# ryr1b, Ryanodine receptor 1, Danio rerio

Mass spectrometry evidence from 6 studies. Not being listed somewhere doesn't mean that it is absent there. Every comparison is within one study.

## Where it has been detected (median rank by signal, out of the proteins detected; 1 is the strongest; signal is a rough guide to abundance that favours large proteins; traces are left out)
larva | rank 280 of 3700 (2 studies, 210 to 340)
larval trunk | rank 770 of 5700 (1 study)
embryo | rank 820 of 4600 (2 studies, 490 to 1200)

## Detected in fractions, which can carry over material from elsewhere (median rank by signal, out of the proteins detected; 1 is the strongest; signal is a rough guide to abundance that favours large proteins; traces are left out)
skeletal muscle, mitochondria | rank 21 of 1100 (1 study)